**Sus scrofa RHEB (Uncharacterized protein)**

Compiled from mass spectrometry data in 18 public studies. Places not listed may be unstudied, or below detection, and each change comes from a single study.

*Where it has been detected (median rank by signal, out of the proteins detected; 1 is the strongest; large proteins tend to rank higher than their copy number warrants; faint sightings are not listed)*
• longissimus dorsi muscle [rank 1200 of 5100 (1 study)]
• pancreas [rank 1500 of 6500 (2 studies, 1200 to 1700)]
• right atrium [rank 1500 of 5200 (1 study)]
• right ventricle [rank 1500 of 5000 (1 study)]
• breast [rank 1000 of 2200 (1 study)]
• left ventricle [rank 1600 of 5000 (1 study)]
• lung [rank 1600 of 4600 (1 study)]
• anterior pituitary cells [rank 1900 of 6400 (1 study)]
• caudate nucleus [rank 1900 of 5100 (1 study)]
• left atrium [rank 2000 of 5200 (1 study)]
• stomach pylorus [rank 1600 of 3000 (1 study)]
• lung [rank 2200 of 6100 (1 study)]
• pituitary gland [rank 2300 of 6400 (1 study)]
• ileum [rank 1700 of 3300 (1 study)]
• pancreatic ductal organoids [rank 2700 of 8300 (1 study)]
• granulosa cells [rank 1900 of 3700 (2 studies, 1800 to 1900)]
• heart left ventricle [rank 1800 of 3500 (1 study)]
• stomach fundus [rank 1500 of 2400 (1 study)]
• endometrium [rank 2600 of 5100 (1 study)]
• liver [rank 2700 of 5600 (1 study)]
• kidney [rank 2200 of 3300 (1 study)]
• duodenum [rank 2300 of 3500 (1 study)]
• jejunum [rank 2400 of 3500 (1 study)]
• cerebral cortex [rank 2800 of 4600 (1 study)]

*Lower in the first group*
• longissimus dorsi muscle of large-body Lijiang pigs | 6 months vs 0 months old, large-body Lijiang pigs | 2.2× (n=3)
• longissimus dorsi muscle of small-body Lijiang pigs | 6 months vs 0 months old, small-body Lijiang pigs | 1.8× (n=3)